Mus musculus Actin-binding LIM protein 2 (Ablim2) [Q8BL65]

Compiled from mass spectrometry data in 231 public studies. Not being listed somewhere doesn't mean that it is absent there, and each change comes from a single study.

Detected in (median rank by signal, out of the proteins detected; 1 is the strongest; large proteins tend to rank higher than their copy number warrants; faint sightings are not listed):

- diaphragm  #820 of 6100 (1 study)
- thalamus  #1200 of 8800 (1 study)
- frontal cortex  #990 of 5400 (2 studies, 890 to 1100)
- prefrontal cortex  #1100 of 5100 (3 studies, 500 to 1300)
- striatum  #1200 of 5100 (9 studies, middle half 940 to 1400)
- cerebellum  #1000 of 3600 (11 studies, middle half 900 to 1700)
- hypothalamus  #1300 of 6000 (7 studies, 960 to 2400)
- cerebral cortex  #1200 of 5000 (13 studies, middle half 1000 to 1700)
- spinal cord  #1000 of 3300 (5 studies, 870 to 1800)
- muscle  #1100 of 3500 (2 studies, 760 to 1400)
- soleus muscle  #1300 of 4900 (4 studies, 1000 to 1800)
- ventral tegmental area  #1100 of 3200 (1 study)
- brain  #1300 of 5100 (39 studies, middle half 1100 to 1600)
- Purkinje cells  #980 of 2600 (1 study)
- hippocampus  #1300 of 4300 (37 studies, middle half 1100 to 1600)
- brainstem  #1500 of 5000 (2 studies, 1200 to 1900)
- muscle-tendon junction  #1300 of 3400 (1 study)
- dentate gyrus  #1400 of 3800 (2 studies, 1100 to 1600)
- nucleus accumbens  #970 of 1900 (3 studies, 680 to 3600)
- quadriceps muscle  #1300 of 3100 (3 studies, 1200 to 1700)
- olfactory bulb  #1700 of 5200 (2 studies, 1500 to 1900)
- cortex  #1500 of 4200 (3 studies, 1200 to 3800)
- skeletal muscle  #1500 of 3700 (10 studies, middle half 1000 to 2400)
- motor cortex  #1100 of 2100 (1 study)
- tibialis anterior muscle  #1400 of 3000 (1 study)
- gastrocnemius muscle  #1600 of 3800 (4 studies, 1400 to 1800)
- right atrium  #1900 of 5500 (2 studies, 1600 to 2200)
- flexor digitorum brevis muscle  #1100 of 1700 (1 study)
- sciatic nerve  #2300 of 6400 (5 studies, 1600 to 4300)
- corpus callosum  #2000 of 5100 (2 studies, 1500 to 2600)
- peripheral nerve  #1600 of 2900 (1 study)
- medial prefrontal cortex  #1400 of 2400 (1 study)
- left atrium  #2200 of 5300 (2 studies, 1500 to 2800)
- right ventricle  #2100 of 4800 (2 studies, 2000 to 2100)
- left ventricle  #2100 of 4700 (4 studies, 950 to 2200)
- heart  #2100 of 4200 (21 studies, middle half 1800 to 3000)
- hippocampal neurons  #2900 of 7300 (2 studies, 2700 to 3100)
- retina  #2400 of 4800 (7 studies, 1800 to 3600)
- neural retina  #2800 of 6200 (2 studies, 2000 to 3700)
- midbrain  #2600 of 5100 (1 study)
- visceral adipose tissue  #3000 of 6300 (2 studies, 1100 to 4900)
- circle of Willis  #2400 of 4000 (1 study)
- hippocampal CA pyramidal cell layer  #2300 of 3800 (1 study)
- gonadal white adipocytes  #3400 of 7600 (1 study)
- cortical neurons  #3100 of 6500 (4 studies, 2600 to 3900)
- epididymal white adipose tissue  #3000 of 6200 (3 studies, 1900 to 3700)
- primary neurons  #3700 of 9200 (1 study)
- gonadal adipose tissue  #3100 of 6400 (1 study)
- subcutaneous adipose tissue  #3100 of 6200 (2 studies, 1500 to 4700)
- forebrain  #2700 of 4700 (2 studies, 860 to 4600)
- cortico-hippocampal neurons  #2500 of 3800 (1 study)
- dentate gyrus granule cell layer  #2600 of 3700 (1 study)
- forebrain excitatory neurons  #2900 of 4700 (1 study)
- large intestine  #3800 of 7300 (1 study)
- mini-oocytes  #3500 of 6000 (1 study)
- full-grown oocytes  #3000 of 4200 (1 study)
- dorsal root ganglion  #4100 of 7900 (3 studies, 2700 to 4900)
- hippocampal graft (Homo sapiens with Mus musculus)  #4000 of 7600 (1 study)
- kidney  #4300 of 8300 (2 studies, 4100 to 4600)
- liver  #3900 of 6400 (5 studies, 1600 to 5200)
- brown adipose tissue  #3600 of 5300 (3 studies, 2500 to 3600)
- subcutaneous white adipose tissue  #4300 of 7100 (2 studies, 3400 to 5200)
- astrocytes  #4300 of 6200 (1 study)
- thoracic aorta  #4900 of 7900 (1 study)
- lung  #4700 of 7000 (5 studies, 2500 to 5300)
- kidney glomerulus  #5500 of 8800 (1 study)
- stomach  #4900 of 7100 (1 study)
- colon  #5900 of 8800 (1 study)

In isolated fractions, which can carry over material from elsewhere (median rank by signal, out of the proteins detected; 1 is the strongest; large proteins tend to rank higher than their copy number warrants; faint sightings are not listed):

- hippocampus, synaptic membranes  #360 of 2900 (1 study)
- spinal cord, insoluble fraction  #440 of 3800 (1 study)
- brain, synaptoneurosomes  #520 of 4300 (1 study)
- cerebellum, synaptic membranes  #440 of 3000 (1 study)
- striatum, synaptic membranes  #490 of 3000 (1 study)
- prefrontal cortex, synaptic membranes  #550 of 3100 (1 study)
- skeletal muscle, insoluble fraction  #500 of 1800 (1 study)
- hippocampus, synaptosomes  #910 of 5000 (3 studies, 800 to 1700)
- cerebral cortex, synaptoneurosomes  #980 of 5500 (2 studies, 560 to 1400)
- brain, membranes  #890 of 3900 (3 studies, 690 to 950)
- striatum, synaptosomes  #1400 of 7800 (1 study)
- cerebral cortex, synaptosomes  #1600 of 8100 (1 study)
- inferior colliculus, synaptosome-enriched P2 fraction  #1300 of 4700 (1 study)
- cerebral cortex, cytosol  #2400 of 8200 (1 study)

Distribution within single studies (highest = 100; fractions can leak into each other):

- right atrium 100, left atrium 63, right ventricle 11, left ventricle 6
- brain 100, kidney 16, liver 16
- brain 100, liver 20, kidney 19
- brain 100, skeletal muscle 98, heart 44, gonadal adipose tissue 19, down to stomach 10
- dorsal spinal cord 100, sciatic nerve 66, dorsal root ganglion 27, paw skin 13
- cerebellum 100, frontal cortex 83, tectum 74, hippocampus 70, down to olfactory bulb 43

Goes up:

- brain of C57BL/6J mice | 4 weeks vs 1 week of age | 3.7-fold (n=9)
- inguinal white adipose tissue of adult male C57BL/6J mice | high-fat diet-induced obesity vs chow-fed control | 3.4-fold (n=5)
- quiescent primary lung fibroblasts from mice, grown to confluence in culture | 32 °C vs 37 °C, both in 350 mOsm/l medium | 1.4-fold (n=2)
- oocytes isolated from mouse ovaries | postnatal day 5 vs day 2 | 1.9-fold (n=6)
- sciatic nerve of C57BL/6J mice | 14-week-old vs 4-week-old females | 1.5-fold (n=3)
- murine T cells | hypoxia vs normoxia, wild type | 2.8-fold (n=4)

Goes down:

- cerebellum of adult mice | insulin glargine vs vehicle, in Atm knockout | 1.9-fold (n=3)
- decellularized extracellular matrix of colon from mice | DSS colitis day 10 vs healthy | 2.2-fold (n=5)
- EpCAM+ colonic epithelial cells sorted from distal colon of C57BL/6 mice | wild-type C. rodentium-attached cells (6 dpi) vs uninfected | 1.9-fold (n=3)
- EpCAM+ colonic epithelial cells sorted from distal colon of C57BL/6 mice | CRM12 C. rodentium-attached cells (6 dpi) vs uninfected | 1.8-fold (n=3)
- left ventricle of old male C57BL/6JArc mice | polypharmacy vs control, old males | 1.8-fold (n=7)
- oocyte-like cells (mini-oocytes) induced in culture from mouse embryonic stem cells vs fully grown oocytes collected from ovaries of mice | 4F mini-oocytes (day 21) vs in vivo fully grown oocytes | 1.5-fold (n=3)
- mouse oocytes and preimplantation embryos | morula vs 8-cell embryo | 3.5-fold (n=3)
- oocytes isolated from mouse ovaries | postnatal day 15 vs day 10 | 2.3-fold (n=6)
- YFP-high sorted Purkinje neurons of mice | Mfn2 knockout vs control, at 8 weeks | 2.7-fold (n=3)
- sciatic nerve of 4-week-old female mice | spared nerve injury vs sham surgery, 14 days after | 1.6-fold (n=5)
- sciatic nerve of 4-week-old male mice | spared nerve injury vs sham surgery, 14 days after | 1.6-fold (n=6)
- striatum of mice | R6/2 vs non-carrier, both with astrocyte-targeted ZFP | 2.7-fold (n=3)

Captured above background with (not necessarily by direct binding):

- streptavidin pull-downs of biotinylated proteins from isolated cortical blood vessels of adult mice with astrocyte-specific AAV expression | astrocyte TurboID endfoot pull-down vs tdTomato control pull-down, both LPS-injected | quantified only in TurboID LPS (n=3)
- streptavidin pull-downs from brainstem of adult mice | TH-Cre;Rosa26-TurboID biotinylated-protein pull-down vs wild-type without TurboID | 4.9-fold (n=3)
- co-immunoprecipitates from cultured mouse hippocampal neurons (DIV 20) | alpha-adducin pull-down vs control IgG | quantified only in adducin bait (n=2)
- streptavidin pull-downs from medial forebrain bundle of adult mice with APEX2 expressed in dopaminergic neurons | APEX2 labeling vs APEX2-negative control | 8.5-fold (n=4)
- streptavidin pull-downs from plantar paw skin of adult mice fed biotin water | Advillin-Cre TurboID vs Cre-negative control, both given biotin water | quantified only in TurboID peripheral terminals (n=9)
- streptavidin pull-downs from somatosensory cortex of Tlx3-Cre mice (layer 5 IT neurons) | PSD-targeted TurboID vs no TurboID | 2.8-fold (n=2)
- streptavidin pull-downs from sternocleidomastoid muscle of biotin-injected mice | neurofascin-155-TurboID proximity labelling vs no-TurboID control | quantified only in Nfasc-TurboID (n=2)
- streptavidin pull-downs from striatum of adult mice with APEX2 expressed in dopaminergic neurons | APEX2 labeling vs APEX2-negative control | 10-fold (n=4)

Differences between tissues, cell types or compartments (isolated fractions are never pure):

- Mus musculus | isolated brain endothelial cells vs full brain tissue | 69-fold lower (n=4)
- Mus musculus | dorsal spinal cord vs dorsal root ganglia | 3.7-fold higher (n=6)
- Mus musculus | kidney vs brain | 6.4-fold lower (n=2)
- Mus musculus | kidney vs brain | 5.4-fold lower (n=2)
- heart tissue of mice | left atrium vs left ventricle | 9.7-fold higher (n=3)
- Mus musculus | liver vs brain | 6.3-fold lower (n=2)
- Mus musculus | liver vs brain | 5.1-fold lower (n=2)
- heart tissue of mice | right atrium vs right ventricle | 8.9-fold higher (n=3)
- soleus muscle of mice, dissected into parts | tendon vs central muscle | 3.7-fold lower (n=4)
- soleus muscle of mice, dissected into parts | tendon vs muscle-tendon junction | 3.9-fold lower (n=4)

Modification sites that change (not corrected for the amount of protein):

- S357 phosphorylation (Q8BL65): cultured hippocampal neurons from mouse embryos (DIV21) | high KCl (56 mM, 5 min) vs low KCl (5.6 mM, 5 min) | 1.6-fold lower (n=4)
- S364 phosphorylation (Q8BL65): brain (anterior left hemisphere) of mice | P301S (PS19) tauopathy model vs wild type | 3-fold lower (n=4)
- S365 phosphorylation (Q8BL65): brain (anterior left hemisphere) of mice | P301S (PS19) tauopathy model vs wild type | 2.7-fold lower (n=4)
- S383 phosphorylation (Q8BL65): cortex of 4-6 week-old mice | TrkC D240A;D242A knock-in vs wild type | 1.7-fold lower (n=4)